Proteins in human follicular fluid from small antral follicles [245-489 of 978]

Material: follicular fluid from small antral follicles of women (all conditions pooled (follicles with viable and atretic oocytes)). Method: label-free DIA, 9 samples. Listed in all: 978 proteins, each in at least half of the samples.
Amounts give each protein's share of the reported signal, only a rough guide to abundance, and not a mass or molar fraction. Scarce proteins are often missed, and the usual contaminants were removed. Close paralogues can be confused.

Heterogeneous nuclear ribonucleoprotein D0 (HNRNPD)  73 ppm
Pyruvate kinase PKM (PKM)  71 ppm
Ubiquitin-ribosomal protein eS31 fusion protein (RPS27A)  70 ppm
EGF-containing fibulin-like extracellular matrix protein 1 (EFEMP1)  70 ppm
Properdin (CFP)  69 ppm
Complement factor H-related protein 3 (CFHR3)  68 ppm
L-selectin (SELL)  66 ppm
14-3-3 protein epsilon (YWHAE)  66 ppm
Serum amyloid A-1 protein (SAA1)  65 ppm, found in 8 of 9
Phosphatidylcholine-sterol acyltransferase (LCAT)  65 ppm
Vitamin K-dependent protein C (PROC)  65 ppm
Immunoglobulin heavy variable 1-69 (IGHV1-69)  64 ppm
Phosphatidylethanolamine-binding protein 1 (PEBP1)  64 ppm
GTP-binding nuclear protein Ran (RAN)  60 ppm
Dihydropyrimidinase-related protein 3 (DPYSL3)  60 ppm
Superoxide dismutase [Cu-Zn] (SOD1)  59 ppm, found in 8 of 9
Retinoic acid receptor responder protein 2 (RARRES2)  59 ppm
Stathmin (STMN1)  59 ppm
Immunoglobulin heavy variable 1-18 (IGHV1-18)  58 ppm
Annexin A6 (ANXA6)  57 ppm
Collagen alpha-1(I) chain (COL1A1)  57 ppm
L-lactate dehydrogenase A chain (LDHA)  57 ppm
Protein Z-dependent protease inhibitor (SERPINA10)  57 ppm
Immunoglobulin lambda variable 5-45 (IGLV5-45)  55 ppm
Insulin-like growth factor-binding protein 2 (IGFBP2)  55 ppm
Tubulointerstitial nephritis antigen-like (TINAGL1)  55 ppm, found in 6 of 9
Beta-Ala-His dipeptidase (CNDP1)  54 ppm
Immunoglobulin lambda-like polypeptide 1 (IGLL1)  54 ppm
Secreted frizzled-related protein 1 (SFRP1)  53 ppm
Nucleoside diphosphate kinase B (NME2)  53 ppm
Angiogenin (ANG)  53 ppm
Tubulin beta-4A chain (TUBB4A)  52 ppm, found in 8 of 9
Desmoglein-2 (DSG2)  51 ppm
Serine protease HTRA1 (HTRA1)  51 ppm
Adiponectin (ADIPOQ)  51 ppm
Myosin-9 (MYH9)  50 ppm
Phosphatidylinositol-glycan-specific phospholipase D (GPLD1)  50 ppm
Collagen alpha-2(I) chain (COL1A2)  49 ppm
Filamin-A (FLNA)  49 ppm
Phosphoglycerate kinase 1 (PGK1)  47 ppm
Ficolin-3 (FCN3)  47 ppm
Serum paraoxonase/lactonase 3 (PON3)  47 ppm
Elongation factor 2 (EEF2)  46 ppm
Argininosuccinate synthase (ASS1)  46 ppm
Isocitrate dehydrogenase [NADP] cytoplasmic (IDH1)  45 ppm
Immunoglobulin heavy variable 1-24 (IGHV1-24)  44 ppm
Cadherin-5 (CDH5)  43 ppm
Calreticulin (CALR)  43 ppm, found in 7 of 9
Metalloproteinase inhibitor 1 (TIMP1)  41 ppm
Coagulation factor XI (F11)  41 ppm
Collagen alpha-1(VI) chain (COL6A1)  41 ppm
Transforming growth factor-beta-induced protein ig-h3 (TGFBI)  40 ppm
Large ribosomal subunit protein uL10 (RPLP0)  40 ppm
E3 ubiquitin-protein ligase HUWE1 (HUWE1)  39 ppm
Procollagen C-endopeptidase enhancer 1 (PCOLCE)  39 ppm
Thymosin beta-4 (TMSB4X)  39 ppm, found in 6 of 9
Thrombospondin-4 (THBS4)  38 ppm
Coagulation factor XIII B chain (F13B)  38 ppm
Immunoglobulin heavy variable 3-64 (IGHV3-64)  38 ppm
Beta-2-microglobulin (B2M)  37 ppm
Apolipoprotein B-100 (APOB)  37 ppm
Cysteine-rich secretory protein 3 (CRISP3)  36 ppm
Olfactomedin-like protein 3 (OLFML3)  35 ppm
Proteasome subunit alpha type-1 (PSMA1)  35 ppm
Phosphoglycerate mutase 1 (PGAM1)  35 ppm
Ribonuclease pancreatic (RNASE1)  34 ppm
Lysosome-associated membrane glycoprotein 2 (LAMP2)  34 ppm
Acetyl-CoA acetyltransferase, cytosolic (ACAT2)  33 ppm, found in 8 of 9
Transitional endoplasmic reticulum ATPase (VCP)  33 ppm
CD44 antigen (CD44)  33 ppm
Eukaryotic initiation factor 4A-I (EIF4A1)  32 ppm
Galectin-1 (LGALS1)  32 ppm
Insulin-like growth factor-binding protein 7 (IGFBP7)  32 ppm
Glutathione reductase, mitochondrial (GSR)  32 ppm
Histone H1.5 (H1-5)  32 ppm
Lactoylglutathione lyase (GLO1)  32 ppm
Parkinson disease protein 7 (PARK7)  31 ppm, found in 8 of 9
Moesin (MSN)  31 ppm
Interleukin-1 receptor accessory protein (IL1RAP)  31 ppm
Alcohol dehydrogenase class-3 (ADH5)  31 ppm
Ferritin heavy chain (FTH1)  30 ppm
Chloride intracellular channel protein 1 (CLIC1)  30 ppm
Inhibin beta B chain (INHBB)  30 ppm
Peroxiredoxin-6 (PRDX6)  30 ppm
Core histone macro-H2A.2 (MACROH2A2)  29 ppm, found in 8 of 9
Small ribosomal subunit protein uS9 (RPS16)  29 ppm
Cholinesterase (BCHE)  29 ppm
Malate dehydrogenase, cytoplasmic (MDH1)  29 ppm
Synaptic vesicle membrane protein VAT-1 homolog (VAT1)  28 ppm
Small ubiquitin-related modifier 2 (SUMO2)  28 ppm, found in 6 of 9
Peptidyl-prolyl cis-trans isomerase FKBP1A (FKBP1A)  27 ppm, found in 8 of 9
Vitamin K-dependent protein Z (PROZ)  27 ppm
Prostaglandin-H2 D-isomerase (PTGDS)  27 ppm
Ferritin light chain (FTL)  26 ppm
Eukaryotic initiation factor 4A-III (EIF4A3)  26 ppm
Low affinity immunoglobulin gamma Fc region receptor III-A (FCGR3A)  25 ppm
Creatine kinase B-type (CKB)  25 ppm, found in 8 of 9
Follistatin (FST)  24 ppm
Small ribosomal subunit protein RACK1 (RACK1)  24 ppm
Heterogeneous nuclear ribonucleoproteins A2/B1 (HNRNPA2B1)  24 ppm
Transketolase (TKT)  24 ppm
Protein S100-A8 (S100A8)  24 ppm
Signal peptide, CUB and EGF-like domain-containing protein 1 (SCUBE1)  24 ppm
Tropomyosin alpha-4 chain (TPM4)  24 ppm
Arginine--tRNA ligase, cytoplasmic (RARS1)  23 ppm, found in 7 of 9
Eukaryotic translation initiation factor 5A-1 (EIF5A/EIF5A2)  23 ppm
Prenylcysteine oxidase 1 (PCYOX1)  22 ppm
Small ribosomal subunit protein uS2 (RPSA)  22 ppm
Histone H2A.V (H2AZ2)  22 ppm, found in 8 of 9
Adipocyte plasma membrane-associated protein (APMAP)  22 ppm
Hyaluronan and proteoglycan link protein 1 (HAPLN1)  21 ppm
Acyl-CoA-binding protein (DBI)  21 ppm, found in 7 of 9
Carbonic anhydrase 1 (CA1)  21 ppm, found in 6 of 9
Apolipoprotein C-IV (APOC4)  21 ppm, found in 7 of 9
Muellerian-inhibiting factor (AMH)  21 ppm, found in 8 of 9
6-phosphogluconate dehydrogenase, decarboxylating (PGD)  21 ppm
Annexin A5 (ANXA5)  21 ppm
Out at first protein homolog (OAF)  21 ppm
Vasorin (VASN)  21 ppm
Elongation factor 1-gamma (EEF1G)  21 ppm
Core histone macro-H2A.1 (MACROH2A1)  20 ppm, found in 8 of 9
Heterogeneous nuclear ribonucleoprotein A1 (HNRNPA1)  20 ppm
Mimecan (OGN)  20 ppm
Tubulin-specific chaperone A (TBCA)  20 ppm, found in 7 of 9
Insulin-like growth factor-binding protein 5 (IGFBP5)  20 ppm
Ubiquitin-like modifier-activating enzyme 1 (UBA1)  20 ppm
Endoplasmic reticulum chaperone BiP (HSPA5)  20 ppm
Heterogeneous nuclear ribonucleoprotein K (HNRNPK)  20 ppm
Large ribosomal subunit protein uL11 (RPL12)  20 ppm
Insulin-like growth factor-binding protein 4 (IGFBP4)  19 ppm
Ezrin (EZR)  19 ppm, found in 8 of 9
Xaa-Pro dipeptidase (PEPD)  19 ppm
Endoplasmin (HSP90B1)  19 ppm
Dynein light chain 1, cytoplasmic (DYNLL1)  19 ppm
Small ribosomal subunit protein uS3 (RPS3)  19 ppm
Gamma-glutamyl hydrolase (GGH)  19 ppm
Thioredoxin (TXN)  19 ppm
Immunoglobulin heavy variable 1-45 (IGHV1-45)  19 ppm, found in 6 of 9
Glutathione S-transferase omega-1 (GSTO1)  19 ppm, found in 8 of 9
Coagulation factor XIII A chain (F13A1)  19 ppm
Tenascin-X (TNXB)  19 ppm
Collectin-10 (COLEC10)  19 ppm, found in 8 of 9
Amine oxidase [copper-containing] 3 (AOC3)  18 ppm
T-complex protein 1 subunit zeta (CCT6A)  18 ppm
T-complex protein 1 subunit delta (CCT4)  18 ppm
Coagulation factor VII (F7)  18 ppm
Nidogen-2 (NID2)  18 ppm
Heterogeneous nuclear ribonucleoproteins C1/C2 (HNRNPC)  18 ppm, found in 8 of 9
Proteasome subunit beta type-5 (PSMB5)  18 ppm
Myosin light polypeptide 6 (MYL6)  18 ppm
Parathymosin (PTMS)  17 ppm, found in 7 of 9
High mobility group protein B1 (HMGB1)  17 ppm, found in 8 of 9
Fatty acid-binding protein 5 (FABP5)  17 ppm
Perilipin-3 (PLIN3)  17 ppm, found in 8 of 9
Proteasome subunit alpha type-3 (PSMA3)  17 ppm
ATP-dependent RNA helicase DDX39A (DDX39A)  17 ppm
Plexin domain-containing protein 2 (PLXDC2)  17 ppm
Proteasome subunit beta type-4 (PSMB4)  17 ppm
Complement factor H-related protein 4 (CFHR4)  17 ppm
Bone marrow proteoglycan (PRG2)  17 ppm
Nucleolin (NCL)  17 ppm
Ribonuclease 4 (RNASE4)  17 ppm
Collagen alpha-1(XVIII) chain (COL18A1)  17 ppm
Cathepsin D (CTSD)  17 ppm
Proteasome subunit alpha type-4 (PSMA4)  16 ppm
C4b-binding protein beta chain (C4BPB)  16 ppm
ADP-ribosylation factor 3 (ARF3/ARF1)  16 ppm
Mannose-binding protein C (MBL2)  16 ppm
Extracellular superoxide dismutase [Cu-Zn] (SOD3)  16 ppm
Nucleosome assembly protein 1-like 1 (NAP1L1)  16 ppm, found in 7 of 9
T-complex protein 1 subunit gamma (CCT3)  16 ppm
Rho GDP-dissociation inhibitor 1 (ARHGDIA)  16 ppm, found in 8 of 9
Actin-related protein 2/3 complex subunit 4 (ARPC4)  16 ppm
Proteasome subunit alpha type-7 (PSMA7)  16 ppm
Proteasome subunit alpha type-6 (PSMA6)  16 ppm
RuvB-like 2 (RUVBL2)  16 ppm
Alpha-actinin-4 (ACTN4)  16 ppm
Vinculin (VCL)  16 ppm
Transaldolase (TALDO1)  16 ppm
Apolipoprotein C-II (APOC2)  16 ppm, found in 8 of 9
Multimerin-2 (MMRN2)  16 ppm
Serine/threonine-protein phosphatase 2A 65 kDa regulatory subunit A alpha isoform (PPP2R1A)  16 ppm, found in 7 of 9
Clathrin heavy chain 1 (CLTC)  16 ppm
T-complex protein 1 subunit theta (CCT8)  16 ppm
F-actin-capping protein subunit beta (CAPZB)  16 ppm
WD repeat-containing protein 1 (WDR1)  16 ppm
Vascular cell adhesion protein 1 (VCAM1)  15 ppm
Probable carboxypeptidase X1 (CPXM1)  15 ppm
Collectin-11 (COLEC11)  15 ppm
Cartilage acidic protein 1 (CRTAC1)  15 ppm
Dopamine beta-hydroxylase (DBH)  15 ppm, found in 8 of 9
Small ribosomal subunit protein eS25 (RPS25)  15 ppm
Hsc70-interacting protein (ST13)  15 ppm
Collagen alpha-2(IV) chain (COL4A2)  15 ppm
Protein S100-A9 (S100A9)  15 ppm, found in 7 of 9
10 kDa heat shock protein, mitochondrial (HSPE1)  15 ppm, found in 8 of 9
14-3-3 protein gamma (YWHAG)  15 ppm, found in 8 of 9
RNA-binding motif protein, X chromosome (RBMX)  15 ppm, found in 7 of 9
Myosin-11 (MYH11)  15 ppm, found in 7 of 9
Proteasome subunit alpha type-2 (PSMA2)  15 ppm
Ras-related protein Rab-11A (RAB11A/RAB11B)  15 ppm
Transgelin (TAGLN)  15 ppm, found in 8 of 9
Splicing factor, proline- and glutamine-rich (SFPQ)  15 ppm
ADP-ribosylation factor 5 (ARF5)  15 ppm
SPARC (SPARC)  14 ppm
Insulin-like growth factor 1 (IGF1)  14 ppm
Ras-related C3 botulinum toxin substrate 1 (RAC1/RAC3)  14 ppm, found in 8 of 9
Transforming protein RhoA (RHOA)  14 ppm
Tropomyosin alpha-3 chain (TPM3)  14 ppm
Cholesteryl ester transfer protein (CETP)  14 ppm
Glypican-1 (GPC1)  14 ppm
Protein SETSIP (SETSIP/SET)  14 ppm, found in 8 of 9
26S proteasome non-ATPase regulatory subunit 1 (PSMD1)  14 ppm, found in 6 of 9
17-beta-hydroxysteroid dehydrogenase type 1 (HSD17B1)  14 ppm
Translationally-controlled tumor protein (TPT1)  14 ppm, found in 7 of 9
Pregnancy zone protein (PZP)  14 ppm, found in 7 of 9
Ribose-phosphate pyrophosphokinase 2 (PRPS2)  14 ppm
SPARC-like protein 1 (SPARCL1)  14 ppm
Mannan-binding lectin serine protease 1 (MASP1)  14 ppm
Proteasome subunit beta type-1 (PSMB1)  14 ppm
Peptidase inhibitor 16 (PI16)  14 ppm
Plastin-3 (PLS3)  14 ppm, found in 8 of 9
Poly(rC)-binding protein 1 (PCBP1)  14 ppm
Mannan-binding lectin serine protease 2 (MASP2)  14 ppm
Bifunctional phosphoribosylaminoimidazole carboxylase/phosphoribosylaminoimidazole succinocarboxamide synthetase (PAICS)  14 ppm, found in 8 of 9
Lymphatic vessel endothelial hyaluronic acid receptor 1 (LYVE1)  13 ppm
Nuclear transport factor 2 (NUTF2)  13 ppm, found in 8 of 9
Rab GDP dissociation inhibitor alpha (GDI1)  13 ppm, found in 8 of 9
Mannosyl-oligosaccharide 1,2-alpha-mannosidase IA (MAN1A1)  13 ppm
Eukaryotic translation initiation factor 3 subunit C-like protein (EIF3CL/EIF3C)  13 ppm, found in 8 of 9
N(G),N(G)-dimethylarginine dimethylaminohydrolase 1 (DDAH1)  13 ppm, found in 7 of 9
Dihydropyrimidinase-related protein 2 (DPYSL2)  13 ppm
Serine/arginine-rich splicing factor 3 (SRSF3)  13 ppm, found in 8 of 9
Large ribosomal subunit protein eL22 (RPL22)  13 ppm
Heat shock 70 kDa protein 4 (HSPA4)  13 ppm
Heat shock 70 kDa protein 1A (HSPA1A/HSPA1B)  13 ppm
Intercellular adhesion molecule 2 (ICAM2)  13 ppm
Adenosine 5'-monophosphoramidase HINT1 (HINT1)  13 ppm, found in 6 of 9
T-complex protein 1 subunit alpha (TCP1)  13 ppm
Ubiquitin-conjugating enzyme E2 N (UBE2N)  13 ppm, found in 8 of 9
Proteasome subunit alpha type-5 (PSMA5)  13 ppm
Calsyntenin-1 (CLSTN1)  13 ppm
Heterogeneous nuclear ribonucleoprotein U (HNRNPU)  13 ppm
72 kDa type IV collagenase (MMP2)  12 ppm
Actin-related protein 3 (ACTR3)  12 ppm